# ZP4, Zona pellucida sperm-binding protein 4, Homo sapiens

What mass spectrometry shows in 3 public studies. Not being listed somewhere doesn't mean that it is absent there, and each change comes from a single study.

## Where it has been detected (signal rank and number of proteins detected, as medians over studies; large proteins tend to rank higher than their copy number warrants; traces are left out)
- oocytes — #300 of 1900 (1 study)
- germinal vesicle oocytes — #560 of 6000 (1 study)
- 2-cell embryo — #2000 of 6100 (1 study)
- blastocyst — #2900 of 5800 (1 study)

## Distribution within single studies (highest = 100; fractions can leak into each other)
- GIN8 cells membranes 100

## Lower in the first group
- human oocytes and preimplantation embryos from clinically discarded material; 2-cell embryo vs germinal vesicle oocyte: 11x (n=2)